## CTHT_0050630 AP-1 complex subunit mu-1-like protein, Chaetomium thermophilum [G0SD31]

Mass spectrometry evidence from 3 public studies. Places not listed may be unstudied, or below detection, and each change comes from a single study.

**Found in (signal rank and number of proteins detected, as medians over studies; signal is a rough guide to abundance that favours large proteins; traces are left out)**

mycelium; #1200 of 3700 (1 study)
cultured cells; #2200 of 5000 (1 study)

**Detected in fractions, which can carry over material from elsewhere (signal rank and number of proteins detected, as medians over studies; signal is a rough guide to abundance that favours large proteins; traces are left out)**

cultured cells, high-molecular-weight SEC fractions; #510 of 3000 (1 study)